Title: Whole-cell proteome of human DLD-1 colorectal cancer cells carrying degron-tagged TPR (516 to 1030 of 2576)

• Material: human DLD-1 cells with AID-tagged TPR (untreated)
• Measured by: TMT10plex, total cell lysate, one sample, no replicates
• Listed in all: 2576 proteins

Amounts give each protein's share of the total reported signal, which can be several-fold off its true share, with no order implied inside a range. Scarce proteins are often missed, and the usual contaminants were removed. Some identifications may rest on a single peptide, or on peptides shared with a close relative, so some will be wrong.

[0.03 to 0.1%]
• AFG3L2 (Mitochondrial inner membrane m-AAA protease component AFG3L2)
• AIFM1 (Apoptosis-inducing factor 1, mitochondrial)
• AP2B1 (AP-2 complex subunit beta)
• ASPH (Aspartyl/asparaginyl beta-hydroxylase)
• ATP6V1B2 (V-type proton ATPase subunit B, brain isoform)
• BUB3 (Mitotic checkpoint protein BUB3)
• C1QBP (Complement component 1 Q subcomponent-binding protein, mitochondrial)
• CAST (Calpastatin)
• CKAP5 (Cytoskeleton-associated protein 5)
• DDX21 (Nucleolar RNA helicase 2)
• DKC1 (H/ACA ribonucleoprotein complex subunit DKC1)
• DNAJB1 (DnaJ homolog subfamily B member 1)
• EIF3D (Eukaryotic translation initiation factor 3 subunit D)
• EIF3F (Eukaryotic translation initiation factor 3 subunit F)
• EIF3H (Eukaryotic translation initiation factor 3 subunit H)
• ELAVL1 (ELAV-like protein 1)
• EVPL (Envoplakin)
• FEN1 (Flap endonuclease 1)
• FUBP3 (Far upstream element-binding protein 3)
• G3BP1 (Ras GTPase-activating protein-binding protein 1)
• GLUD1 (Glutamate dehydrogenase 1, mitochondrial)
• GNB2 (Guanine nucleotide-binding protein G(I)/G(S)/G(T) subunit beta-2)
• GTF2I (General transcription factor II-I)
• HADHB (Trifunctional enzyme subunit beta, mitochondrial)
• HEXB (Beta-hexosaminidase subunit beta)
• HMGB3 (High mobility group protein B3)
• LARS1 (Leucine--tRNA ligase, cytoplasmic)
• LMO7 (LIM domain only protein 7)
• MISP (Mitotic interactor and substrate of PLK1)
• MTREX (Exosome RNA helicase MTR4)
• MYH10 (Myosin-10)
• MYH14 (Myosin-14)
• MYO1B (Unconventional myosin-Ib)
• NACA (Nascent polypeptide-associated complex subunit alpha, muscle-specific form)
• NCAPD2 (Condensin complex subunit 1)
• NIBAN2 (Protein Niban 2)
• NUDT21 (Cleavage and polyadenylation specificity factor subunit 5)
• PDAP1 (28 kDa heat- and acid-stable phosphoprotein)
• PDLIM5 (PDZ and LIM domain protein 5)
• PFKP (ATP-dependent 6-phosphofructokinase, platelet type)
• PPM1G (Protein phosphatase 1G)
• PRPF40A (Pre-mRNA-processing factor 40 homolog A)
• PSMD3 (26S proteasome non-ATPase regulatory subunit 3)
• RAB1B (Ras-related protein Rab-1B)
• RECQL (ATP-dependent DNA helicase Q1)
• RPS15 (Small ribosomal subunit protein uS19)
• RPS23 (Small ribosomal subunit protein uS12)
• SGPL1 (Sphingosine-1-phosphate lyase 1)
• SHMT1 (Serine hydroxymethyltransferase, cytosolic)
• SMARCA5 (SWI/SNF-related matrix-associated actin-dependent regulator of chromatin subfamily A member 5)
• SNRPD2 (Small nuclear ribonucleoprotein Sm D2)
• STUB1 (E3 ubiquitin-protein ligase CHIP)
• TECR (Very-long-chain enoyl-CoA reductase)
• TPR (Nucleoprotein TPR)
• U2AF2 (Splicing factor U2AF 65 kDa subunit)
• VDAC3 (Non-selective voltage-gated ion channel VDAC3)

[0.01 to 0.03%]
• ABCD3 (ATP-binding cassette sub-family D member 3)
• ABCF1 (ATP-binding cassette sub-family F member 1)
• ABCF2 (ATP-binding cassette sub-family F member 2)
• ACAA1 (3-ketoacyl-CoA thiolase, peroxisomal)
• ACADVL (Very long-chain specific acyl-CoA dehydrogenase, mitochondrial)
• ACOX1 (Peroxisomal acyl-coenzyme A oxidase 1)
• ACTL6A (Actin-like protein 6A)
• ACTN1 (Alpha-actinin-1)
• ADD1 (Alpha-adducin)
• ADD3 (Gamma-adducin)
• ADRM1 (Proteasomal ubiquitin receptor ADRM1)
• AIMP2 (Aminoacyl tRNA synthase complex-interacting multifunctional protein 2)
• ANP32E (Acidic leucine-rich nuclear phosphoprotein 32 family member E)
• AP1B1 (AP-1 complex subunit beta-1)
• AP1G1 (AP-1 complex subunit gamma-1)
• AP2A1 (AP-2 complex subunit alpha-1)
• AP2A2 (AP-2 complex subunit alpha-2)
• AP2M1 (AP-2 complex subunit mu)
• ARF4 (ADP-ribosylation factor 4)
• ARGLU1 (Arginine and glutamate-rich protein 1)
• ARHGAP35 (Rho GTPase-activating protein 35)
• ARID1A (AT-rich interactive domain-containing protein 1A)
• ARPC1A (Actin-related protein 2/3 complex subunit 1A)
• ARPC4 (Actin-related protein 2/3 complex subunit 4)
• ARPC5 (Actin-related protein 2/3 complex subunit 5)
• ARPC5L (Actin-related protein 2/3 complex subunit 5-like protein)
• ARRB1 (Beta-arrestin-1)
• ATAD3A (ATPase family AAA domain-containing protein 3A)
• ATP13A1 (Endoplasmic reticulum transmembrane helix translocase)
• ATP5F1D (ATP synthase F(1) complex subunit delta, mitochondrial)
• ATXN2L (Ataxin-2-like protein)
• BAG2 (BAG family molecular chaperone regulator 2)
• BAG3 (BAG family molecular chaperone regulator 3)
• BAG6 (Large proline-rich protein BAG6)
• BAIAP2 (BAR/IMD domain-containing adapter protein 2)
• BANF1 (Barrier-to-autointegration factor)
• BCAS2 (Pre-mRNA-splicing factor SPF27)
• BLVRB (Flavin reductase (NADPH))
• BOP1 (Ribosome biogenesis protein BOP1)
• BUD31 (Protein BUD31 homolog)
• CALU (Calumenin)
• CAPZA2 (F-actin-capping protein subunit alpha-2)
• CASK (Peripheral plasma membrane protein CASK)
• CBFB (Core-binding factor subunit beta)
• CBX1 (Chromobox protein homolog 1)
• CCAR1 (Cell division cycle and apoptosis regulator protein 1)
• CCDC47 (PAT complex subunit CCDC47)
• CD2AP (CD2-associated protein)
• CD2BP2 (CD2 antigen cytoplasmic tail-binding protein 2)
• CD55 (Complement decay-accelerating factor)
• CD59 (CD59 glycoprotein)
• CDC5L (Cell division cycle 5-like protein)
• CDK1 (Cyclin-dependent kinase 1)
• CEBPZ (CCAAT/enhancer-binding protein zeta)
• CFL2 (Cofilin-2)
• CGN (Cingulin)
• CHCHD3 (MICOS complex subunit MIC19)
• CHD4 (Chromodomain-helicase-DNA-binding protein 4)
• CHERP (Calcium homeostasis endoplasmic reticulum protein)
• CHTOP (Chromatin target of PRMT1 protein)
• CIRBP (Cold-inducible RNA-binding protein)
• CLIC4 (Chloride intracellular channel protein 4)
• CLIP1 (CAP-Gly domain-containing linker protein 1)
• CLPX (ATP-dependent clpX-like chaperone, mitochondrial)
• CLTB (Clathrin light chain B)
• CMAS (N-acylneuraminate cytidylyltransferase)
• CNN3 (Calponin-3)
• CNP (2',3'-cyclic-nucleotide 3'-phosphodiesterase)
• COLGALT1 (Procollagen galactosyltransferase 1)
• COPG1 (Coatomer subunit gamma-1)
• COPG2 (Coatomer subunit gamma-2)
• CPSF2 (Cleavage and polyadenylation specificity factor subunit 2)
• CPSF3 (Cleavage and polyadenylation specificity factor subunit 3)
• CPSF6 (Cleavage and polyadenylation specificity factor subunit 6)
• CPSF7 (Cleavage and polyadenylation specificity factor subunit 7)
• CRNKL1 (Crooked neck-like protein 1)
• CRYBG2 (Beta/gamma crystallin domain-containing protein 2)
• CSNK2A1 (Casein kinase II subunit alpha)
• CSNK2B (Casein kinase II subunit beta)
• CSRP1 (Cysteine and glycine-rich protein 1)
• CSTF2 (Cleavage stimulation factor subunit 2)
• CSTF3 (Cleavage stimulation factor subunit 3)
• CTNNBL1 (Beta-catenin-like protein 1)
• CUL1 (Cullin-1)
• CUL3 (Cullin-3)
• CYB5R3 (NADH-cytochrome b5 reductase 3)
• DBNL (Drebrin-like protein)
• DCTN1 (Dynactin subunit 1)
• DCTN2 (Dynactin subunit 2)
• DDX18 (ATP-dependent RNA helicase DDX18)
• DDX23 (Probable ATP-dependent RNA helicase DDX23)
• DDX27 (Probable ATP-dependent RNA helicase DDX27)
• DDX42 (ATP-dependent RNA helicase DDX42)
• DDX6 (Probable ATP-dependent RNA helicase DDX6)
• DECR1 (2,4-dienoyl-CoA reductase [(3E)-enoyl-CoA-producing], mitochondrial)
• DHCR7 (7-dehydrocholesterol reductase)
• DIAPH1 (Protein diaphanous homolog 1)
• DIS3 (Exosome complex exonuclease RRP44)
• DLAT (Dihydrolipoyllysine-residue acetyltransferase component of pyruvate dehydrogenase complex, mitochondrial)
• DNAJA1 (DnaJ homolog subfamily A member 1)
• DNAJA2 (DnaJ homolog subfamily A member 2)
• DNAJB11 (DnaJ homolog subfamily B member 11)
• DNAJC2 (DnaJ homolog subfamily C member 2)
• DNAJC8 (DnaJ homolog subfamily C member 8)
• DNAJC9 (DnaJ homolog subfamily C member 9)
• DNM1L (Dynamin-1-like protein)
• DNM2 (Dynamin-2)
• DPY30 (Protein dpy-30 homolog)
• DRG1 (Developmentally-regulated GTP-binding protein 1)
• DYNC1I2 (Cytoplasmic dynein 1 intermediate chain 2)
• DYNC1LI1 (Cytoplasmic dynein 1 light intermediate chain 1)
• DYNC1LI2 (Cytoplasmic dynein 1 light intermediate chain 2)
• DYNLL1 (Dynein light chain 1, cytoplasmic)
• EBNA1BP2 (Probable rRNA-processing protein EBP2)
• EDC4 (Enhancer of mRNA-decapping protein 4)
• EDF1 (Endothelial differentiation-related factor 1)
• EEF1A2 (Elongation factor 1-alpha 2)
• EEF1E1 (Eukaryotic translation elongation factor 1 epsilon-1)
• EHD4 (EH domain-containing protein 4)
• EIF3G (Eukaryotic translation initiation factor 3 subunit G)
• EIF3J (Eukaryotic translation initiation factor 3 subunit J)
• EIF4E (Eukaryotic translation initiation factor 4E)
• EIF5A (Eukaryotic translation initiation factor 5A-1)
• ELAC2 (Zinc phosphodiesterase ELAC protein 2)
• ELOB (Elongin-B)
• ELOC (Elongin-C)
• EMC1 (ER membrane protein complex subunit 1)
• EMD (Emerin)
• EML4 (Echinoderm microtubule-associated protein-like 4)
• ENDOD1 (Endonuclease domain-containing 1 protein)
• ETF1 (Eukaryotic peptide chain release factor subunit 1)
• F11R (Junctional adhesion molecule A)
• FAM120A (Constitutive coactivator of PPAR-gamma-like protein 1)
• FAM83H (Protein FAM83H)
• FARSA (Phenylalanine--tRNA ligase alpha subunit)
• FHL2 (Four and a half LIM domains protein 2)
• FLII (Protein flightless-1 homolog)
• FTSJ3 (pre-rRNA 2'-O-ribose RNA methyltransferase FTSJ3)
• FXR1 (RNA-binding protein FXR1)
• G3BP2 (Ras GTPase-activating protein-binding protein 2)
• GAR1 (H/ACA ribonucleoprotein complex subunit 1)
• GEMIN5 (Gem-associated protein 5)
• GGH (Gamma-glutamyl hydrolase)
• GIPC1 (PDZ domain-containing protein GIPC1)
• GNAI3 (Guanine nucleotide-binding protein G(i) subunit alpha-3)
• GNB1 (Guanine nucleotide-binding protein G(I)/G(S)/G(T) subunit beta-1)
• GNL1 (Guanine nucleotide-binding protein-like 1)
• GNL3 (Guanine nucleotide-binding protein-like 3)
• GOLGA3 (Golgin subfamily A member 3)
• GRN (Progranulin)
• GRWD1 (Glutamate-rich WD repeat-containing protein 1)
• GSPT1 (Eukaryotic peptide chain release factor GTP-binding subunit ERF3A)
• GTF2F2 (General transcription factor IIF subunit 2)
• H1-2 (Histone H1.2)
• H1-4 (Histone H1.4)
• H2AZ1 (Histone H2A.Z)
• HARS1 (Histidine--tRNA ligase, cytoplasmic)
• HCFC1 (Host cell factor 1)
• HDAC1 (Histone deacetylase 1)
• HEATR1 (HEAT repeat-containing protein 1)
• HELLS (Lymphoid-specific helicase)
• HNRNPH2 (Heterogeneous nuclear ribonucleoprotein H2)
• HNRNPLL (Heterogeneous nuclear ribonucleoprotein L-like)
• HNRNPR (Heterogeneous nuclear ribonucleoprotein R)
• HNRNPUL1 (Heterogeneous nuclear ribonucleoprotein U-like protein 1)
• HSDL2 (Hydroxysteroid dehydrogenase-like protein 2)
• HSPA14 (Heat shock 70 kDa protein 14)
• HTATSF1 (17S U2 SnRNP complex component HTATSF1)
• IGF2BP2 (Insulin-like growth factor 2 mRNA-binding protein 2)
• IGF2BP3 (Insulin-like growth factor 2 mRNA-binding protein 3)
• IGF2R (Cation-independent mannose-6-phosphate receptor)
• IK (Protein Red)
• ILK (Scaffold protein ILK)
• ILKAP (Integrin-linked kinase-associated serine/threonine phosphatase 2C)
• INF2 (Inverted formin-2)
• IPO4 (Importin-4)
• IQGAP1 (Ras GTPase-activating-like protein IQGAP1)
• ISOC1 (Isochorismatase domain-containing protein 1)
• IST1 (IST1 homolog)
• ITGA6 (Integrin alpha-6)
• ITGAV (Integrin alpha-V)
• JPT2 (Jupiter microtubule associated homolog 2)
• KDM1A (Lysine-specific histone demethylase 1A)
• KDM3B (Lysine-specific demethylase 3B)
• KIF2A (Kinesin-like protein KIF2A)
• KLC1 (Kinesin light chain 1)
• KPNA4 (Importin subunit alpha-3)
• KPNA6 (Importin subunit alpha-7)
• LAD1 (Ladinin-1)
• LAMB1 (Laminin subunit beta-1)
• LBR (Delta(14)-sterol reductase LBR)
• LGALS3BP (Galectin-3-binding protein)
• LGALS8 (Galectin-8)
• LIG1 (DNA ligase 1)
• LIG3 (DNA ligase 3)
• LIN7C (Protein lin-7 homolog C)
• LMAN2 (Vesicular integral-membrane protein VIP36)
• LRRC47 (Leucine-rich repeat-containing protein 47)
• LRRFIP1 (Leucine-rich repeat flightless-interacting protein 1)
• LSR (Lipolysis-stimulated lipoprotein receptor)
• LUC7L2 (Putative RNA-binding protein Luc7-like 2)
• LUC7L3 (Luc7-like protein 3)
• MCCC2 (Methylcrotonoyl-CoA carboxylase beta chain, mitochondrial)
• ME2 (NAD-dependent malic enzyme, mitochondrial)
• METAP1 (Methionine aminopeptidase 1)
• METAP2 (Methionine aminopeptidase 2)
• MOGS (Mannosyl-oligosaccharide glucosidase)
• MOV10 (Helicase MOV-10)
• MPHOSPH10 (U3 small nucleolar ribonucleoprotein protein MPP10)
• MRPL1 (Large ribosomal subunit protein uL1m)
• MRTO4 (mRNA turnover protein 4 homolog)
• MSH2 (DNA mismatch repair protein Msh2)
• MTDH (Protein LYRIC)
• MTHFD1L (Monofunctional C1-tetrahydrofolate synthase, mitochondrial)
• MTHFD2 (Bifunctional methylenetetrahydrofolate dehydrogenase/cyclohydrolase, mitochondrial)
• MVP (Major vault protein)
• MYBBP1A (Myb-binding protein 1A)
• MYO18A (Unconventional myosin-XVIIIa)
• MYO1D (Unconventional myosin-Id)
• NCAPG (Condensin complex subunit 3)
• NCAPH (Condensin complex subunit 2)
• NCBP1 (Nuclear cap-binding protein subunit 1)
• NCKAP1 (Nck-associated protein 1)
• NDUFV1 (NADH dehydrogenase [ubiquinone] flavoprotein 1, mitochondrial)
• NEDD8 (Ubiquitin-like protein NEDD8)
• NKRF (NF-kappa-B-repressing factor)
• NME1 (Nucleoside diphosphate kinase A)
• NOC2L (Nucleolar complex protein 2 homolog)
• NOL11 (Nucleolar protein 11)
• NOP10 (H/ACA ribonucleoprotein complex subunit 3)
• NOP2 (28S rRNA (cytosine(4447)-C(5))-methyltransferase)
• NOP56 (Nucleolar protein 56)
• NOP58 (Nucleolar protein 58)
• NSFL1C (NSFL1 cofactor p47)
• NUCKS1 (Nuclear ubiquitous casein and cyclin-dependent kinase substrate 1)
• NUFIP2 (FMR1-interacting protein NUFIP2)
• NUMA1 (Nuclear mitotic apparatus protein 1)
• NUP133 (Nuclear pore complex protein Nup133)
• NUP155 (Nuclear pore complex protein Nup155)
• NUP205 (Nuclear pore complex protein Nup205)
• NUP210 (Nuclear pore membrane glycoprotein 210)
• NUP214 (Nuclear pore complex protein Nup214)
• NUP98 (Nuclear pore complex protein Nup98-Nup96)
• NXF1 (Nuclear RNA export factor 1)
• OCLN (Occludin)
• OGDH (2-oxoglutarate dehydrogenase complex component E1)
• OGT (UDP-N-acetylglucosamine--peptide N-acetylglucosaminyltransferase 110 kDa subunit)
• P4HA1 (Prolyl 4-hydroxylase subunit alpha-1)
• PABPC4 (Polyadenylate-binding protein 4)
• PABPN1 (Polyadenylate-binding protein 2)
• PACSIN2 (Protein kinase C and casein kinase substrate in neurons protein 2)
• PAFAH1B1 (Platelet-activating factor acetylhydrolase IB subunit beta)
• PAK2 (Serine/threonine-protein kinase PAK 2)
• PAPSS2 (Bifunctional 3'-phosphoadenosine 5'-phosphosulfate synthase 2)
• PARP14 (Protein mono-ADP-ribosyltransferase PARP14)
• PCM1 (Pericentriolar material 1 protein)
• PCNP (PEST proteolytic signal-containing nuclear protein)
• PDCD11 (Protein RRP5 homolog)
• PDHB (Pyruvate dehydrogenase E1 component subunit beta, mitochondrial)
• PDS5A (Sister chromatid cohesion protein PDS5 homolog A)
• PES1 (Pescadillo homolog)
• PFDN2 (Prefoldin subunit 2)
• PFKL (ATP-dependent 6-phosphofructokinase, liver type)
• PFKM (ATP-dependent 6-phosphofructokinase, muscle type)
• PGAM5 (Serine/threonine-protein phosphatase PGAM5, mitochondrial)
• PHF5A (PHD finger-like domain-containing protein 5A)
• PLOD3 (Multifunctional procollagen lysine hydroxylase and glycosyltransferase LH3)
• PLS1 (Plastin-1)
• PNN (Pinin)
• POF1B (Protein POF1B)
• POLD1 (DNA polymerase delta catalytic subunit)
• POLR1A (DNA-directed RNA polymerase I subunit RPA1)
• POLR1C (DNA-directed RNA polymerases I and III subunit RPAC1)
• POLR2A (DNA-directed RNA polymerase II subunit RPB1)
• POLR2B (DNA-directed RNA polymerase II subunit RPB2)
• PPFIBP1 (Liprin-beta-1)
• PPID (Peptidyl-prolyl cis-trans isomerase D)
• PPIH (Peptidyl-prolyl cis-trans isomerase H)
• PPIL1 (Peptidyl-prolyl cis-trans isomerase-like 1)
• PPIL4 (Peptidyl-prolyl cis-trans isomerase-like 4)
• PPP1CA (Serine/threonine-protein phosphatase PP1-alpha catalytic subunit)
• PPP1CB (Serine/threonine-protein phosphatase PP1-beta catalytic subunit)
• PPP1R12A (Protein phosphatase 1 regulatory subunit 12A)
• PPP2R2A (Serine/threonine-protein phosphatase 2A 55 kDa regulatory subunit B alpha isoform)
• PPWD1 (Peptidylprolyl isomerase domain and WD repeat-containing protein 1)
• PRKAR1A (cAMP-dependent protein kinase type I-alpha regulatory subunit)
• PRKAR2A (cAMP-dependent protein kinase type II-alpha regulatory subunit)
• PRKRA (Interferon-inducible double-stranded RNA-dependent protein kinase activator A)
• PRPF4 (U4/U6 small nuclear ribonucleoprotein Prp4)
• PRPF6 (Pre-mRNA-processing factor 6)
• PRPS2 (Ribose-phosphate pyrophosphokinase 2)
• PSIP1 (PC4 and SFRS1-interacting protein)
• PSMD14 (26S proteasome non-ATPase regulatory subunit 14)
• PSMD4 (26S proteasome non-ATPase regulatory subunit 4)
• PSMD7 (26S proteasome non-ATPase regulatory subunit 7)
• PTPRK (Receptor-type tyrosine-protein phosphatase kappa)
• PYCR1 (Pyrroline-5-carboxylate reductase 1, mitochondrial)
• RAB2A (Ras-related protein Rab-2A)
• RAC1 (Ras-related C3 botulinum toxin substrate 1)
• RAD23B (UV excision repair protein RAD23 homolog B)
• RAE1 (mRNA export factor RAE1)
• RBBP4 (Histone-binding protein RBBP4)
• RBBP7 (Histone-binding protein RBBP7)
• RBM17 (Splicing factor 45)
• RBM3 (RNA-binding protein 3)
• RBM39 (RNA-binding protein 39)
• RBMX (RNA-binding motif protein, X chromosome)
• RDX (Radixin)
• RFC2 (Replication factor C subunit 2)
• RFC3 (Replication factor C subunit 3)
• RFC4 (Replication factor C subunit 4)
• RFC5 (Replication factor C subunit 5)
• RHOA (Transforming protein RhoA)
• RHOG (Rho-related GTP-binding protein RhoG)
• RNF20 (E3 ubiquitin-protein ligase BRE1A)
• RNF40 (E3 ubiquitin-protein ligase BRE1B)
• RNPS1 (RNA-binding protein with serine-rich domain 1)
• RPA2 (Replication protein A 32 kDa subunit)
• RPAP3 (RNA polymerase II-associated protein 3)
• RPL22L1 (Ribosomal protein eL22-like)
• RPL35A (Large ribosomal subunit protein eL33)
• RPL37A (Large ribosomal subunit protein eL43)
• RPS26 (Small ribosomal subunit protein eS26)
• RRBP1 (Ribosome-binding protein 1)
• RRP12 (RRP12-like protein)
• RRP1B (Ribosomal RNA processing protein 1 homolog B)
• RRP9 (U3 small nucleolar RNA-interacting protein 2)
• RTF1 (RNA polymerase-associated protein RTF1 homolog)
• RTRAF (RNA transcription, translation and transport factor protein)
• SAFB (Scaffold attachment factor B1)
• SAFB2 (Scaffold attachment factor B2)
• SAP18 (Histone deacetylase complex subunit SAP18)
• SART3 (Spliceosome associated factor 3, U4/U6 recycling protein)
• SCRIB (Protein scribble homolog)
• SEC16A (Protein transport protein Sec16A)
• SEC23B (Protein transport protein Sec23B)
• SEC24C (Protein transport protein Sec24C)
• SEC61B (Protein transport protein Sec61 subunit beta)
• SEPTIN11 (Septin-11)
• SERBP1 (SERPINE1 mRNA-binding protein 1)
• SF3A3 (Splicing factor 3A subunit 3)
• SF3B6 (Splicing factor 3B subunit 6)
• SHTN1 (Shootin-1)
• SLC16A1 (Monocarboxylate transporter 1)
• SLC1A5 (Neutral amino acid transporter B(0))
• SLC25A13 (Electrogenic aspartate/glutamate antiporter SLC25A13, mitochondrial)
• SLC25A6 (ADP/ATP translocase 3)
• SLC2A1 (Solute carrier family 2, facilitated glucose transporter member 1)
• SLC7A5 (Large neutral amino acids transporter small subunit 1)
• SLK (STE20-like serine/threonine-protein kinase)
• SMARCC1 (SWI/SNF complex subunit SMARCC1)
• SMARCC2 (SWI/SNF complex subunit SMARCC2)
• SMU1 (WD40 repeat-containing protein SMU1)
• SNRNP40 (U5 small nuclear ribonucleoprotein 40 kDa protein)
• SNRNP70 (U1 small nuclear ribonucleoprotein 70 kDa)
• SNRPA1 (U2 small nuclear ribonucleoprotein A')
• SNRPD3 (Small nuclear ribonucleoprotein Sm D3)
• SNRPE (Small nuclear ribonucleoprotein E)
• SNW1 (SNW domain-containing protein 1)
• SNX3 (Sorting nexin-3)
• SON (Protein SON)
• SPAG9 (C-Jun-amino-terminal kinase-interacting protein 4)
• SQSTM1 (Sequestosome-1)
• SRP14 (Signal recognition particle 14 kDa protein)
• SRP72 (Signal recognition particle subunit SRP72)
• SRPRA (Signal recognition particle receptor subunit alpha)
• SRPRB (Signal recognition particle receptor subunit beta)
• SRRM1 (Serine/arginine repetitive matrix protein 1)
• SRSF10 (Serine/arginine-rich splicing factor 10)
• SRSF11 (Serine/arginine-rich splicing factor 11)
• SRSF2 (Serine/arginine-rich splicing factor 2)
• SRSF4 (Serine/arginine-rich splicing factor 4)
• SRSF5 (Serine/arginine-rich splicing factor 5)
• SRSF9 (Serine/arginine-rich splicing factor 9)
• SSR4 (Translocon-associated protein subunit delta)
• STT3A (Dolichyl-diphosphooligosaccharide--protein glycosyltransferase subunit STT3A)
• SUMO1 (Small ubiquitin-related modifier 1)
• SUPT5H (Transcription elongation factor SPT5)
• SUPT6H (Transcription elongation factor SPT6)
• SYMPK (Symplekin)
• SYTL2 (Synaptotagmin-like protein 2)
• TACSTD2 (Tumor-associated calcium signal transducer 2)
• TAF15 (TATA-binding protein-associated factor 2N)
• TAX1BP1 (Tax1-binding protein 1)
• TBL3 (Transducin beta-like protein 3)
• TCEA1 (Transcription elongation factor A protein 1)
• TCERG1 (Transcription elongation regulator 1)
• THOC1 (THO complex subunit 1)
• THOC2 (THO complex subunit 2)
• TIMM13 (Mitochondrial import inner membrane translocase subunit Tim13)
• TMEM43 (Transmembrane protein 43)
• TMOD3 (Tropomodulin-3)
• TNKS1BP1 (182 kDa tankyrase-1-binding protein)
• TOP2B (DNA topoisomerase 2-beta)
• TOR1AIP1 (Torsin-1A-interacting protein 1)
• TRA2A (Transformer-2 protein homolog alpha)
• TRIM25 (E3 ubiquitin/ISG15 ligase TRIM25)
• TRMT112 (Multifunctional methyltransferase subunit TRM112-like protein)
• TUBA1C (Tubulin alpha-1C chain)
• TUBB6 (Tubulin beta-6 chain)
• TWF1 (Twinfilin-1)
• TWF2 (Twinfilin-2)
• TXLNA (Alpha-taxilin)
• U2SURP (U2 snRNP-associated SURP motif-containing protein)
• UACA (Uveal autoantigen with coiled-coil domains and ankyrin repeats)
• UBAP2L (Ubiquitin-associated protein 2-like)
• UBE2I (SUMO-conjugating enzyme UBC9)
• UBTF (Nucleolar transcription factor 1)
• UCHL5 (Ubiquitin carboxyl-terminal hydrolase isozyme L5)
• UFD1 (Ubiquitin recognition factor in ER-associated degradation protein 1)
• USP10 (Ubiquitin carboxyl-terminal hydrolase 10)
• UTRN (Utrophin)
• VAPB (Vesicle-associated membrane protein-associated protein B/C)
• VASP (Vasodilator-stimulated phosphoprotein)
• WDHD1 (WD repeat and HMG-box DNA-binding protein 1)
• WDR12 (Ribosome biogenesis protein WDR12)
• WDR3 (WD repeat-containing protein 3)
• WDR36 (WD repeat-containing protein 36)
• WDR5 (WD repeat-containing protein 5)
• WDR82 (WD repeat-containing protein 82)
• YBX1 (Y-box-binding protein 1)
• YTHDF2 (YTH domain-containing family protein 2)
• ZC3H14 (Zinc finger CCCH domain-containing protein 14)
• ZC3HAV1 (Zinc finger CCCH-type antiviral protein 1)
• ZFR (Zinc finger RNA-binding protein)
• ZNF326 (DBIRD complex subunit ZNF326)
• ZRANB2 (Zinc finger Ran-binding domain-containing protein 2)
• ZYX (Zyxin)

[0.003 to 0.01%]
• ACTR1A (Alpha-centractin)
• AFDN (Afadin)
• BAIAP2L1 (BAR/IMD domain-containing adapter protein 2-like 1)
• CDKN2AIP (CDKN2A-interacting protein)
• ERLIN1 (Erlin-1)
• FLOT2 (Flotillin-2)
• LEMD3 (Inner nuclear membrane protein Man1)
• LUZP1 (Leucine zipper protein 1)
• MAP4 (Microtubule-associated protein 4)
• MDN1 (Midasin)
• NAT10 (RNA cytidine acetyltransferase)
• NDUFS6 (NADH dehydrogenase [ubiquinone] iron-sulfur protein 6, mitochondrial)
• NMT1 (Glycylpeptide N-tetradecanoyltransferase 1)
• NOL6 (Nucleolar protein 6)
• NUP160 (Nuclear pore complex protein Nup160)
• NUP88 (Nuclear pore complex protein Nup88)
• PWP2 (Periodic tryptophan protein 2 homolog)
• PXN (Paxillin)
• RBM10 (RNA-binding protein 10)
• RBM8A (RNA-binding protein 8A)
• SDCBP (Syntenin-1)
• SEC62 (Translocation protein SEC62)
• SLC35B2 (Adenosine 3'-phospho 5'-phosphosulfate transporter 1)
• SPTBN2 (Spectrin beta chain, non-erythrocytic 2)
• TNS3 (Tensin-3)
• TP53BP1 (TP53-binding protein 1)
• UTP20 (Small subunit processome component 20 homolog)
• UTP4 (U3 small nucleolar RNA-associated protein 4 homolog)
• WDR43 (WD repeat-containing protein 43)
• WDR77 (Methylosome protein WDR77)
• WTAP (Pre-mRNA-splicing regulator WTAP)